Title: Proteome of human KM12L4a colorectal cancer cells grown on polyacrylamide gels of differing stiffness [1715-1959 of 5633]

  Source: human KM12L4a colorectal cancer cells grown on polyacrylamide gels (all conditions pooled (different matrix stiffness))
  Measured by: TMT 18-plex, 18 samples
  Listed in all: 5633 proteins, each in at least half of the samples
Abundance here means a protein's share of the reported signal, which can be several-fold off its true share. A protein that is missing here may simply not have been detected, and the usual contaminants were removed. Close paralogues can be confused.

rank,symbol,abundance (%)
1715,IPO11,0.013
1716,HMMR,0.013
1717,GGA1,0.013
1718,NME1,0.013
1719,DTD1,0.013
1720,PRCC,0.013
1721,NHERF1,0.013
1722,CAPN7,0.013
1723,SLC25A4,0.013
1724,RBM47,0.013
1725,ADAM10,0.013
1726,PTK2,0.013
1727,RBM6,0.013
1728,CRNKL1,0.013
1729,CDK2,0.013
1730,CSNK2A2,0.013
1731,YTHDC2,0.013
1732,ATP6V1H,0.013
1733,IMUP,0.013
1734,RRM2,0.013
1735,LYPLA1,0.013
1736,KIF21A,0.013
1737,CFAP298,0.013
1738,HCCS,0.013
1739,SEPTIN8,0.013
1740,SCAF8,0.013
1741,NACA,0.013
1742,SPCS2,0.013
1743,SQSTM1,0.013
1744,MLKL,0.013
1745,FARP1,0.013
1746,KIF3B,0.013
1747,ARFGAP3,0.013
1748,URB2,0.013
1749,AP2A2,0.013
1750,EMD,0.013
1751,CBFB,0.013
1752,DNAJC10,0.013
1753,PTCD3,0.013
1754,RMDN1,0.013
1755,ARHGAP1,0.013
1756,TPMT,0.013
1757,CYB5R3,0.013
1758,SNRPE,0.013
1759,CLASP2,0.013
1760,NECAP2,0.013
1761,HERC4,0.013
1762,TFIP11,0.013
1763,GRIPAP1,0.013
1764,COPS5,0.013
1765,DNAJC5,0.013
1766,RBM17,0.013
1767,ATRX,0.013
1768,UBAP2,0.013
1769,ACAD9,0.013
1770,SNRNP40,0.013
1771,CHMP1A,0.013
1772,ARF6,0.013
1773,KIF1B,0.013
1774,MRPL3,0.012
1775,LYN,0.012
1776,IRF6,0.012
1777,TEX10,0.012
1778,RDH11,0.012
1779,ZNF462,0.012
1780,C17orf75,0.012
1781,WFS1,0.012
1782,ARHGEF7,0.012
1783,EIF4E2,0.012
1784,RHEB,0.012
1785,TUBGCP3,0.012
1786,CEP131,0.012
1787,TRMT10C,0.012
1788,SCAMP1,0.012
1789,TXLNG,0.012
1790,SP1,0.012
1791,IVD,0.012
1792,PDLIM5,0.012
1793,NMI,0.012
1794,CNPY3,0.012
1795,PTPA,0.012
1796,MICU1,0.012
1797,POLR1E,0.012
1798,MRPS34,0.012
1799,EIF2AK2,0.012
1800,ERMP1,0.012
1801,RFC5,0.012
1802,UBE2O,0.012
1803,PMM2,0.012
1804,SDAD1,0.012
1805,GRSF1,0.012
1806,MMAB,0.012
1807,NAE1,0.012
1808,TBC1D10B,0.012
1809,CBR1,0.012
1810,MTPAP,0.012
1811,UTP25,0.012
1812,FLOT2,0.012
1813,PAPSS1,0.012
1814,MISP,0.012
1815,UAP1,0.012
1816,AP3M1,0.012
1817,FNBP1L,0.012
1818,PURB,0.012
1819,TAGLN2,0.012
1820,HOOK1,0.012
1821,WDR44,0.012
1822,MUC5AC,0.012
1823,MYO9B,0.012
1824,GABARAP,0.012
1825,CCNH,0.012
1826,GTF2E2,0.012
1827,LLGL2,0.012
1828,EEF2K,0.012
1829,EML2,0.012
1830,S100A10,0.012
1831,ORC2,0.012
1832,SEC24A,0.012
1833,TBK1,0.012
1834,PTPN23,0.012
1835,TNPO3,0.012
1836,CDH1,0.012
1837,CWF19L1,0.012
1838,COG5,0.012
1839,APLP2,0.012
1840,POF1B,0.012
1841,TRIM33,0.012
1842,MAIP1,0.012
1843,TRNT1,0.012
1844,EIF6,0.012
1845,CSNK1A1,0.012
1846,ZC3H4,0.012
1847,RACGAP1,0.012
1848,NDUFS4,0.012
1849,EIF3K,0.012
1850,PTRH2,0.012
1851,DDX24,0.012
1852,TMSB4X,0.012
1853,STK10,0.012
1854,LZTFL1,0.012
1855,RTF2,0.012
1856,CLDN10,0.012
1857,CLIP2,0.012
1858,CHD8,0.012
1859,WDR82,0.012
1860,MRPS5,0.012
1861,TRAPPC11,0.012
1862,MGAM2,0.012
1863,ERCC5,0.012
1864,CORO7,0.012
1865,GPHN,0.012
1866,FKBP15,0.012
1867,CIRBP,0.012
1868,CCDC51,0.012
1869,DNAJA3,0.012
1870,PRKCA,0.012
1871,SSBP1,0.012
1872,ZNF622,0.011
1873,YKT6,0.011
1874,SYNJ2,0.011
1875,ASH2L,0.011
1876,EEFSEC,0.011
1877,RPTOR,0.011
1878,RPF2,0.011
1879,HDHD5,0.011
1880,RBM22,0.011
1881,LEO1,0.011
1882,MAP3K20,0.011
1883,PXMP4,0.011
1884,EEF1B2,0.011
1885,SEC61B,0.011
1886,NUDCD1,0.011
1887,BIN1,0.011
1888,MRPL15,0.011
1889,MRPL58,0.011
1890,SEC11A,0.011
1891,USP47,0.011
1892,MRPS15,0.011
1893,TUBG1/TUBG2,0.011
1894,RNF20,0.011
1895,GPD1L,0.011
1896,NCLN,0.011
1897,NDUFA9,0.011
1898,HMGN4,0.011
1899,TNS4,0.011
1900,RBM34,0.011
1901,DIP2B,0.011
1902,EPS15L1,0.011
1903,TXNDC5,0.011
1904,XAB2,0.011
1905,ELOA,0.011
1906,AUP1,0.011
1907,LARS2,0.011
1908,PKP4,0.011
1909,USP48,0.011
1910,ACADS,0.011
1911,ACOT9,0.011
1912,GET3,0.011
1913,ADSL,0.011
1914,CARM1,0.011
1915,PSAP,0.011
1916,LLPH,0.011
1917,NCEH1,0.011
1918,CEBPZ,0.011
1919,TXN,0.011
1920,LEMD3,0.011
1921,NUSAP1,0.011
1922,NAA10,0.011
1923,EIF2D,0.011
1924,STK39,0.011
1925,MRPL2,0.011
1926,ARHGAP12,0.011
1927,CWC15,0.011
1928,TBCA,0.011
1929,ATP6V0A1,0.011
1930,QRICH1,0.011
1931,PPP2R5E,0.011
1932,DLAT,0.011
1933,KRI1,0.011
1934,PPAN,0.011
1935,STOML2,0.011
1936,PCID2,0.011
1937,GTF3C3,0.011
1938,ZNF318,0.011
1939,ACBD3,0.011
1940,PSMB5,0.011
1941,S100A6,0.011
1942,NDRG3,0.011
1943,ARID1A,0.011
1944,THG1L,0.011
1945,MRPS23,0.011
1946,ACSF3,0.011
1947,SMAP,0.011
1948,NDUFC2,0.011
1949,TRIM4,0.011
1950,EWSR1,0.011
1951,TAF15,0.011
1952,PAIP1,0.011
1953,HACL1,0.011
1954,URB1,0.011
1955,MAGED2,0.011
1956,HMGN1,0.011
1957,CCDC12,0.011
1958,PIR,0.011
1959,NUMB,0.011